**lin-54 (Protein lin-54), Caenorhabditis elegans**

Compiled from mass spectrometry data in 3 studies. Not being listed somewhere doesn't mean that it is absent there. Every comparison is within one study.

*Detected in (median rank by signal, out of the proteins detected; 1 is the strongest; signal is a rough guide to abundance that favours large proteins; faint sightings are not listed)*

- whole body	no. 3100 of 5000 (2 studies, 2700 to 3400)

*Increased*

- UV-B (60 mJ/cm2, 6 h) vs mock treatment [whole L1 larvae of Caenorhabditis elegans (wild type N2)]: 1.6-fold (n=5)

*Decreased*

- day 5 vs day 1 of adulthood, wild type [whole adult C. elegans worms]: 9.6-fold (n=4)